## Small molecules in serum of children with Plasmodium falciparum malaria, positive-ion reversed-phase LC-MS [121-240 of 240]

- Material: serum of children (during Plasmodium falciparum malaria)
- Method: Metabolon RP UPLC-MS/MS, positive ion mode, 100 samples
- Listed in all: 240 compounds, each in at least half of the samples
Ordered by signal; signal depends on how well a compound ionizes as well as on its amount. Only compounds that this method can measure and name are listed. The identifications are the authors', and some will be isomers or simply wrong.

- beta-Cryptoxanthin — detected in 99 of 100
- 2-Oxoarginine
- N-Acetylasparagine
- CAR 12:0
- N-Acetylglutamine
- N1-Methyl-4-pyridone-3-carboxamide
- CAR 24:0
- 2-Aminoheptanoic acid
- N-Monomethylarginine — detected in 88 of 100
- Quinolinic acid
- Indole-3-carboxaldehyde
- N-Acetylglutamic acid
- 1-Pyrroline-5-carboxylic acid — detected in 84 of 100
- CAR 6:0
- 2-Hydroxyglutaric acid
- CAR 26:0
- CAR 4:0;OH
- gamma-Glutamylthreonine
- Formiminoglutamic acid — detected in 99 of 100
- gamma-Glutamylalanine
- 3-Methoxytyrosine
- Picolinic acid — detected in 97 of 100
- 3-Hydroxybutyrylglycine — detected in 93 of 100
- 4-Guanidinobutanoic acid
- gamma-Glutamylleucine
- 3-Amino-2-piperidone
- Hydroxyasparagine
- Adenine
- Docosahexaenoylcholine
- Sphinganine
- N-Acetylproline
- Isocitric acid
- Argininic acid — detected in 99 of 100
- CAR 18:0
- Cysteinesulfinic acid
- N2,N2-Dimethylguanosine — detected in 97 of 100
- Cholest-4-en-3-one
- Nicotinamide — detected in 96 of 100
- Heme — detected in 99 of 100
- Imidazoleacetic acid — detected in 97 of 100
- N-Acetylhistidine — detected in 99 of 100
- Phosphoethanolamine — detected in 63 of 100
- Cysteine-glutathione disulfide — detected in 85 of 100
- Hydroxytrimethyllysine
- 5'-Methylthioadenosine — detected in 97 of 100
- Glycodeoxycholic acid — detected in 58 of 100
- CAR 14:0 — detected in 98 of 100
- gamma-Glutamyllysine
- Urobilin — detected in 69 of 100
- Imidazolepropionic acid
- Guanosine — detected in 61 of 100
- gamma-Glutamylcitrulline — detected in 89 of 100
- CAR 18:1;DC — detected in 52 of 100
- Succinylcarnitine — detected in 99 of 100
- Glycerol 3-phosphate
- Carboxyethyl-GABA
- CAR 18:0;DC — detected in 96 of 100
- Methylphosphate
- N-Methylhydroxyproline — detected in 80 of 100
- gamma-Glutamylphenylalanine
- N-Carbamoylalanine — detected in 95 of 100
- gamma-Glutamylmethionine
- Glycerophosphoinositol — detected in 96 of 100
- gamma-Glutamylhistidine
- CAR 6:0;DC — detected in 99 of 100
- 1-Methylinosine — detected in 64 of 100
- CAR 16:1 — detected in 97 of 100
- N-Acetylcitrulline — detected in 70 of 100
- 5-(Galactosylhydroxy)lysine
- S-Sulfocysteine
- N-Methylpipecolic acid — detected in 73 of 100
- N2-Acetyl-N6-methyllysine — detected in 99 of 100
- Cytidine
- Sphingadienine — detected in 92 of 100
- N-Acetylmethionine sulfoxide
- 2-Aminooctanoic acid — detected in 98 of 100
- Cystathionine — detected in 98 of 100
- beta-Sitosterol — detected in 89 of 100
- Anthranilic acid — detected in 94 of 100
- gamma-Glutamylglutamic acid — detected in 84 of 100
- gamma-Glutamylisoleucine
- gamma-Glutamyl-epsilon-lysine — detected in 99 of 100
- 1-Methylnicotinamide — detected in 93 of 100
- Dihomo-linolenoylcholine — detected in 85 of 100
- 4-Hydroxyglutamic acid — detected in 86 of 100
- Glycerophosphoserine
- Hercynine — detected in 99 of 100
- Phenylacetylcarnitine — detected in 78 of 100
- Campesterol — detected in 69 of 100
- CAR 5:0;DC — detected in 64 of 100
- 1-Methyl-5-imidazoleacetic acid — detected in 97 of 100
- Oxindole — detected in 92 of 100
- Cytosine — detected in 91 of 100
- Tiglylcarnitine — detected in 83 of 100
- N1,N12-Diacetylspermine — detected in 95 of 100
- N-Acetyl-1-methylhistidine — detected in 96 of 100
- N,N-Dimethyl-5-aminovaleric acid — detected in 72 of 100
- N-Acetyltryptophan — detected in 94 of 100
- Sphinganine 1-phosphate — detected in 78 of 100
- Leucylglycine — detected in 96 of 100
- CAR 22:0 — detected in 91 of 100
- CAR 26:1 — detected in 94 of 100
- gamma-Glutamyl-2-aminobutyric acid — detected in 87 of 100
- N6-Methyladenosine — detected in 97 of 100
- Prolylglycine — detected in 56 of 100
- 3-Methylcytidine — detected in 62 of 100
- Methyl indole-3-acetate — detected in 67 of 100
- CAR 9:0 — detected in 88 of 100
- S-Carboxymethylcysteine — detected in 81 of 100
- Lanthionine — detected in 67 of 100
- Pimeloylcarnitine or 3-Methyladipoylcarnitine — detected in 84 of 100
- Ectoine — detected in 66 of 100
- N-alpha-Acetylornithine — detected in 90 of 100
- Phe-Gly — detected in 72 of 100
- AMP — detected in 95 of 100
- CAR 20:4 — detected in 53 of 100
- CAR 20:0 — detected in 60 of 100
- N-Acetylglucosaminylasparagine — detected in 62 of 100
- Dimethyl sulfone — detected in 50 of 100
- Indoleacetylglutamine — detected in 57 of 100